Proteins in gastric mucus from the pig stomach (pylorus) (rows 1–275 of 3030)

Gastric mucus was removed with a spatula from the stomach of a slaughtered Landrace pig fasted for at least 12 hours, and this sample is attributed to the pyloric region. Proteins were deglycosylated with PNGase, digested and measured by label-free mass spectrometry. Surface mucous cells of the stomach secrete the gel-forming mucin MUC5AC rather than the intestinal MUC2.

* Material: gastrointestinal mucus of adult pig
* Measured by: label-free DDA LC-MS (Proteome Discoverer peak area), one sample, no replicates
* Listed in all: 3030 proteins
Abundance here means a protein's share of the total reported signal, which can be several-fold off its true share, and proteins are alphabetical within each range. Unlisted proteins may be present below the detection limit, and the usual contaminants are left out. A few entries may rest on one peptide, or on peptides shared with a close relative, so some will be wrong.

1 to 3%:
A0A286ZRB3 (Histone domain-containing protein); A0A286ZTM7 (Uncharacterized protein); ACTG1 (Actin gamma 1) [I3LVD5]; AGR2 (Anterior gradient 2, protein disulphide isomerase family member) [A0A287AM82]; ALB (Serum albumin) [A0A287AMK0]; ALDH1A1 (Aldehyde dehydrogenase 1 family member A1) [I3LRS5]; GKN1 (Gastrokine-1) [Q8HYA9]; KRT8 (IF rod domain-containing protein) [A0A287A8E9]; MUC5AC (Uncharacterized protein) [A0A287ANG4].

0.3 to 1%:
A0A0A0MY58 (Ig-like domain-containing protein); A0A287A7G8 (Histone H2B); A0A287ATT2 (Ig-like domain-containing protein); A0A5G2QXT5 (Ig-like domain-containing protein); AKR1C1 (Aldo_ket_red domain-containing protein) [A0A287B0I7]; ALDOA (Fructose-bisphosphate aldolase) [A0A286ZYX8]; ANXA2 (Annexin A2) [K7GKR6]; ATP5F1B (ATP synthase subunit beta) [F1SLA0]; CA2 (Carbonic anhydrase 2) [F1RXC2]; EEF1A1 (Elongation factor 1-alpha) [A0A288CG57]; ENO1 (Alpha-enolase isoform 1) [A0A480WPU1]; FABP1 (Fatty acid-binding protein, liver) [P49924]; FLNB (Filamin B) [F1SGJ3]; GAPDH (Glyceraldehyde-3-phosphate dehydrogenase) [P00355]; GSN (Gelsolin) [P20305]; GSTP1 (Glutathione S-transferase P) [P80031]; HBB (Hemoglobin subunit beta) [P02067]; HIST1H1D (Histone cluster 1 H1 family member d) [A0A5G2QML3]; HIST1H2AC (Histone H2A) [A0A287B959]; HSP90AA1 (Heat shock protein HSP 90-alpha) [O02705]; HSP90AB1 (Heat shock protein 90 alpha family class B member 1) [F1RQU2]; HSPA1B (Heat shock 70 kDa protein 1B) [Q6S4N2]; HSPA1L (Heat shock 70 kDa protein 1-like) [A5A8V7]; HSPA5 (Endoplasmic reticulum chaperone BiP) [A0A287BIL8]; HSPA8 (Uncharacterized protein) [F1S9Q3]; KRT18 (Keratin 18) [A0A5G2RBD3]; KRT20 (Keratin, type I cytoskeletal 20) [F1RXG4].
KRT7 (Keratin 7) [A0A287AG48]; LGALS4 (Galectin-4) [Q29058]; LMNA (Lamin isoform A) [A0A287AE06]; LOC100737030 (IF rod domain-containing protein) [A0A287AHM5]; LOC100739163 (Uncharacterized protein) [A0A287AZ91]; LOC102159655 (Histone H2A) [F2Z5L2]; LOC102160938 (Histone domain-containing protein) [A0A287ARA0]; MT-CO3 (Cytochrome c oxidase subunit 3) [Q35916]; P62802 (Histone H4); PDIA3 (Protein disulfide-isomerase) [F6QA08]; PFN1 (Uncharacterized protein) [A0A5G2R9A9]; PKM (Uncharacterized protein) [A0A287B7L9]; S100G (Protein S100-G) [P02632]; SERPINA3-2 (SERPIN domain-containing protein) [A0A287AT48]; TAGLN2 (Uncharacterized protein) [A0A287AK21]; TKT (Transketolase) [A0A5G2RF77]; TPI1 (Triosephosphate isomerase) [D0G7F6]; TSPAN1 (Tetraspanin) [F1S3V5]; TUBA1A (Tubulin alpha-1A chain) [P02550]; TUBA4A (Tubulin alpha chain) [F2Z5S8]; TUBB (Tubulin beta chain) [Q767L7]; TUBB2B (Tubulin beta-2A chain) [A0A287B5H7]; TUBB3 (Tubulin beta chain) [A0A5G2R693]; TUBB4B (Tubulin beta 4B class IVb) [A0A5G2QGK1]; TUBB6 (Tubulin beta chain) [A0A287B749]; UBC (Polyubiquitin-C) [A0A2C9F3G2]; VIL1 (Villin-1) [F1SRY3].
YWHAB (Tyrosine 3-monooxygenase/tryptophan 5-monooxygenase activation protein beta) [F1SDR7]; YWHAZ (14-3-3 protein zeta/delta) [A0A480PLY3].

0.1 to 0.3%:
A0A075B7I6 (Ig-like domain-containing protein); A0A286ZIM1 (Ig-like domain-containing protein); A0A286ZRV9 (Ig-like domain-containing protein); A0A286ZYQ7 (Ig-like domain-containing protein); A0A287A4Y3 (Ig-like domain-containing protein); A0A287AP28 (Ig-like domain-containing protein); A0A287B5C1 (Uncharacterized protein); A0A287BAB3 (Ig-like domain-containing protein); ACO2 (Aconitate hydratase, mitochondrial) [F1SRC5]; ACTN1 (Uncharacterized protein) [A0A5G2R6T7]; ACTN4 (Actinin alpha 4) [F1RI39]; ADA (Adenosine deaminase) [A0A5G2QU98]; AHNAK (Uncharacterized protein) [A0A287A608]; ALDOB (Fructose-bisphosphate aldolase) [A0A286ZZC9]; ALDOC (Aldolase, fructose-bisphosphate C) [A0A286ZWI1]; ANXA10 (Annexin A10) [I3LFK6]; ANXA4 (Annexin A4) [P08132]; APOA1 (Apolipoprotein A-I) [K7GM40]; ARF4 (ADP ribosylation factor 4) [A0A5G2R3T3]; ARHGDIA (Rho GDP dissociation inhibitor alpha) [E7EI20]; ATP1A1 (Sodium/potassium-transporting ATPase subunit alpha-1) [A0A5G2QZU7]; ATP4A (Potassium-transporting ATPase alpha chain 1) [P19156]; ATP5F1A (ATP synthase subunit alpha) [F1RPS8]; ATP5MF (ATP synthase subunit f, mitochondrial) [A0A5G2R0H7].
ATP5MG (ATP synthase subunit) [A0A287A725]; ATP5PB (ATP synthase peripheral stalk-membrane subunit b) [A0A5G2RAC9]; CALR (Calreticulin) [P28491]; CAP1 (Adenylyl cyclase-associated protein) [F1SMC0]; CES1 (Uncharacterized protein) [A0A5G2QJR1]; CFL1 (Cofilin-1) [P10668]; CKMT1A (Creatine kinase U-type, mitochondrial isoform 1) [F1SI77]; CLCA1 (Calcium-activated chloride channel regulator 1) [A0A287A0E9]; CLIC1 (Chloride intracellular channel protein) [A0A287B2P1]; CLTC (Clathrin heavy chain) [I3LGD4]; CRK (CRK proto-oncogene, adaptor protein) [A0A287A2R9]; CTSD (Cathepsin D) [A0A286ZX26]; DES (Desmin) [A0A287BSR0]; ECHS1 (Enoyl-CoA hydratase, mitochondrial) [A0A287AA21]; EEF2 (Eukaryotic translation elongation factor 2) [I3LII3]; ETFA (Electron transfer flavoprotein subunit alpha) [A0A5G2QUW1]; EZR (Ezrin) [F1SB42]; F2Z5K9 (Histone domain-containing protein); FCGBP (Uncharacterized protein) [A0A287BCE6]; FTH1 (Ferritin) [A0A287AL10]; GDI2 (Rab GDP dissociation inhibitor beta) [A0A5G2QSK4]; GFPT1 (Glutamine--fructose-6-phosphate transaminase 1) [F1SPM6]; GKN2 (BRICHOS domain-containing protein) [A0A287BJQ9]; GLRX (Glutaredoxin-1) [P12309].
GPI (Glucose-6-phosphate isomerase) [P08059]; HBA (Hemoglobin subunit alpha) [P01965]; HNRNPA1 (Heterogeneous nuclear ribonucleoprotein A1) [A0A286ZPE3]; HNRNPA2B1 (Heterogeneous nuclear ribonucleoprotein A2/B1) [A0A481CJY0]; HNRNPK (Heterogeneous nuclear ribonucleoprotein K isoform c) [A0A287B646]; HSP90B1 (Endoplasmin) [Q29092]; HSPD1 (Uncharacterized protein) [A0A287ATN8]; HTATIP2 (HIV-1 Tat interactive protein 2) [A0A5G2QQJ7]; IDH1 (Isocitrate dehydrogenase) [A0A287A8M1]; LCP1 (Lymphocyte cytosolic protein 1) [A0A286ZYQ4]; LDHA (L-lactate dehydrogenase A chain) [P00339]; LOC100152135 (Histone H2B) [F1RTQ6]; LOC100155249 (IF rod domain-containing protein) [A0A287BQI8]; LOC100510917 (Uncharacterized protein) [I3LBL7]; LOC106504545 (SERPIN domain-containing protein) [F1SCC9]; LOC106504547 (SERPIN domain-containing protein) [A0A287AGW0]; LOC106510200 (Glutathione S-transferase) [A0A5G2R4D9]; MDH1 (Malate dehydrogenase, cytoplasmic) [P11708]; MDH2 (Malate dehydrogenase, mitochondrial) [P00346]; MSN (Moesin) [A0A287BED9]; MYH11 (Myosin-11) [A0A287BB68]; MYH14 (Myosin heavy chain 14) [I3LIE3]; MYH9 (Myosin heavy chain 9) [A0A5G2R8R0]; P12067 (Lysozyme C-1).
P4HB (Protein disulfide-isomerase) [G9F6X8]; PDIA4 (Protein disulfide-isomerase) [F1SAD9]; PEBP1 (Uncharacterized protein) [F1RKG8]; PGA (Pepsin A) [P00791]; PGAM1 (Phosphoglycerate mutase) [A0A287AJQ2]; PGK1 (Phosphoglycerate kinase) [F1RPH0]; PGM2 (Phosphoglucomutase 2) [F1S4K7]; PHB2 (Uncharacterized protein) [A0A287B037]; PLS1 (Plastin 1) [A0A287BI79]; PPIA (Peptidyl-prolyl cis-trans isomerase A) [P62936]; PPIE (Peptidyl-prolyl cis-trans isomerase E) [F1SV03]; PRDX1 (Peroxiredoxin 1) [F1S3U9]; PRDX5 (Uncharacterized protein) [A0A5G2R9D6]; RAB1A (Ras-related protein Rab-1A) [I3L6D2]; RAB1B (Ras-related protein Rab-1B) [Q06AU7]; RDX (Radixin) [A0A287AQS9]; RPL11 (Large ribosomal subunit protein uL5) [Q29205]; RPL4 (60S ribosomal protein L4) [A0A5G2R2A7]; RPS26 (Small ribosomal subunit protein eS26) [P49171]; RPS3 (Small ribosomal subunit protein uS3) [Q0Z8U2]; RPS4X (40S ribosomal protein S4) [A0A287B771]; RPS9 (40S ribosomal protein S9) [I3LEX0]; S100A6 (Protein S100) [I3L7Z6]; SERPINB1 (Leukocyte elastase inhibitor) [F2Z5B1].
SLA-7 (Ig-like domain-containing protein) [A0A287BKQ8]; SLC25A4 (Solute carrier family 25 member 4) [A0A286ZIE8]; SLC25A5 (ADP/ATP translocase 2) [F2Z565]; SLC25A6 (ADP/ATP translocase 3) [A0A287AXS7]; SQOR (Uncharacterized protein) [A0A286ZL94]; TCN1 (Transcobalamin-1) [P17630]; TF (Serotransferrin) [P09571]; TRAP1 (Uncharacterized protein) [A0A5G2QSC2]; TST (Sulfurtransferase) [F1SKL2]; TUFM (Elongation factor Tu) [F1RFI1]; UGDH (UDP-glucose 6-dehydrogenase) [I3LIM2]; VIM (Vimentin) [P02543]; YWHAG (Tyrosine 3-monooxygenase/tryptophan 5-monooxygenase activation protein gamma) [F2Z4Z1]; YWHAH (Tyrosine 3-monooxygenase/tryptophan 5-monooxygenase activation protein eta) [F2Z4Y1]; YWHAQ (Tyrosine 3-monooxygenase/tryptophan 5-monooxygenase activation protein theta) [A0A5G2QZA1].

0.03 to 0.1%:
A0A075B7I9 (Ig-like domain-containing protein); A0A286ZNH2 (Glutathione S-transferase); A0A287B626 (Ig-like domain-containing protein); A0A5G2R7F0 (Glutathione S-transferase); ACO1 (Aconitase 1) [A0A287BQT2]; ACTN2 (Uncharacterized protein) [I3LCP0]; ADH1C (Uncharacterized protein) [A0A5G2QGP7]; AKR1A1 (Aldo-keto reductase family 1 member A1) [P50578]; AKR7A2 (Uncharacterized protein) [A0A5G2R0M9]; ALDH2 (Aldehyde dehydrogenase, mitochondrial) [Q2XQV4].
ANXA5 (Annexin) [F2Z5C1]; ARF3 (Uncharacterized protein) [A0A287B5T6]; ARHGDIB (Uncharacterized protein) [A0A287B0I3]; ARPC4 (Actin-related protein 2/3 complex subunit 4) [B5APU9]; ATP1A3 (Uncharacterized protein) [A0A5G2R034]; ATP5F1C (ATP synthase subunit gamma) [A0A287A9I8]; C3 (Complement C3) [I3LTB8]; CA9 (Carbonic anhydrase 9) [A0A5G2QGY0]; CANX (Calnexin) [F1S441]; CAPN2 (Calpain-2 catalytic subunit) [A0A5G2QPE1].
CDC42 (Cell division control protein 42 homolog) [Q007T2]; CDH17 (Cadherin 17) [F1RY44]; CKB (Creatine kinase B-type) [I3LPB5]; CMPK1 (UMP-CMP kinase) [Q29561]; CNDP2 (Carnosine dipeptidase 2) [F1SNL7]; EPCAM (Uncharacterized protein) [A0A5G2R0E2]; FBP1 (Fructose-1,6-bisphosphatase 1) [A0A287BJI2]; FH (Fumarate hydratase, mitochondrial) [P10173]; FIS1 (Mitochondrial fission 1 protein) [A0A287ADK7]; FTL (Ferritin light chain) [P19133].
GDI1 (Rab GDP dissociation inhibitor) [I3L893]; GOT2 (Aspartate aminotransferase) [A0A287A044]; HADH (Hydroxyacyl-coenzyme A dehydrogenase, mitochondrial) [P00348]; HNRNPA3 (Heterogeneous nuclear ribonucleoprotein A3) [F2Z5B4]; HNRNPF (Heterogeneous nuclear ribonucleoprotein F) [F1RG16]; HPX (Hemopexin) [A0A5G2QGR8]; HSPA9 (Heat shock protein family A (Hsp70) member 9) [F1RGJ3]; HSPB1 (Heat shock protein beta-1) [Q5S1U1]; HSPE1 (Uncharacterized protein) [A0A287A1U5]; IQGAP1 (IQ motif containing GTPase activating protein 1) [F1RMJ4].
IQGAP2 (IQ motif containing GTPase activating protein 2) [F1S2H8]; Jup (Junction plakoglobin) [Q8WNW3]; LAP3 (Cytosol aminopeptidase) [P28839]; LMNB1 (Lamin B1) [F1RKM0]; LOC100624891 (UDP-glucuronosyltransferase) [I3LTQ3]; LOC396684 (Alpha-1-antichymotrypsin 2) [A0A5G2QRD3]; MARCKS (Myristoylated alanine rich protein kinase C substrate) [A0A287BRL8]; MT-CO1 (Cytochrome c oxidase subunit 1) [O79876]; MT-CO2 (Cytochrome c oxidase subunit 2) [P50667]; MVP (Major vault protein) [I3LQ79].
MYH10 (Myosin motor domain-containing protein) [F1SSA6]; NDUFB9 (NADH:ubiquinone oxidoreductase subunit B9) [K7GSE5]; NDUFS3 (NADH dehydrogenase ubiquinone iron-sulfur protein 3, mitochondrial) [A0A286ZNN4]; NDUFS5 (Uncharacterized protein) [F1SV23]; NME2 (Nucleoside diphosphate kinase B) [Q2EN76]; NPM1 (Nucleophosmin 1) [A0A5G2QKS9]; NQO1 (Uncharacterized protein) [A0A5G2QTR3]; P51781 (Glutathione S-transferase alpha M14); PCBP1 (Poly(rC) binding protein 1) [I3LEC2]; PDIA6 (Uncharacterized protein) [A0A5G2RA90].
PGD (6-phosphogluconate dehydrogenase, decarboxylating) [F1RIF8]; PLS3 (Plastin 3) [K7GQS5]; PPA1 (Pyrophosphatase (inorganic) 1) [A0A5G2QKC9]; PPIB (Peptidyl-prolyl cis-trans isomerase) [A0A286ZKG9]; PRDX3 (Uncharacterized protein) [A0A5G2QKD9]; PSME1 (Proteasome activator complex subunit 1) [A0A5G2QE76]; RAB10 (Uncharacterized protein) [F2Z5F2]; RAB33B (RAB33B, member RAS oncogene family) [A0A5G2QRP8]; RAB4B (Uncharacterized protein) [A0A287B4X7]; RGS11 (Regulator of G protein signaling 11) [F1RGZ2].
RPL18 (Large ribosomal subunit protein eL18) [Q95342]; RPL23A (Ribosomal protein L23a) [A0A286ZL51]; RPL28 (Ribosomal protein L28) [A0A287AJT7]; RPL29 (Large ribosomal subunit protein eL29) [Q95281]; RPL31 (Large ribosomal subunit protein eL31) [P62901]; RPL7A (60S ribosomal protein L7a) [A0A287BM53]; RPN2 (Dolichyl-diphosphooligosaccharide--protein glycosyltransferase subunit 2) [I3LLF2]; RPS18 (Small ribosomal subunit protein uS13) [P62272]; RPS2 (Ribosomal protein S2) [I3LJ87]; RPS3A (40S ribosomal protein S3a) [F2Z5C7].
RPS6 (40S ribosomal protein S6) [F2Z5Q6]; RPS8 (40S ribosomal protein S8) [F2Z5F5]; RPSA (40S ribosomal protein SA) [A0A287B2M3]; SCIN (Adseverin) [A0A287AE16]; SDHB (Succinate dehydrogenase [ubiquinone] iron-sulfur subunit, mitochondrial) [I3LDC1]; SELENBP1 (Selenium binding protein 1) [A0A5G2R8J3]; SERPINB5 (Serpin B5) [F1SMW3]; SERPINB6 (Serpin B6) [I3LCP8]; SFPQ (Splicing factor proline and glutamine rich) [A0A287A4F2]; SLA-2 (Ig-like domain-containing protein) [A0A287AQG3].
STAT1 (Signal transducer and activator of transcription 1) [Q764M5]; TPM1 (Tropomyosin alpha-1 chain) [A0A287BRY0]; TPM2 (Uncharacterized protein) [A0A287AD38]; TPM3 (Tropomyosin alpha-3 chain) [A0A5G2RA93]; TPM4 (Tropomyosin alpha-4 chain) [P67937]; UGT1A6 (UDP-glucuronosyltransferase) [F1SM28]; UQCRC2 (Ubiquinol-cytochrome c reductase core protein 2) [A0A5G2REY8]; VCP (Transitional endoplasmic reticulum ATPase) [A0A480IPJ6]; WDR1 (WD repeat domain 1) [A0A5G2R8D7].

MUC5AC and gastrokine-1 are among the most abundant proteins, marking this clearly as gastric surface mucus. Gastrokine-1 is a stomach-specific secreted protein. AGR2, which helps fold mucins, is also high. Serum albumin is prominent, and histones and keratins reflect shed epithelial material.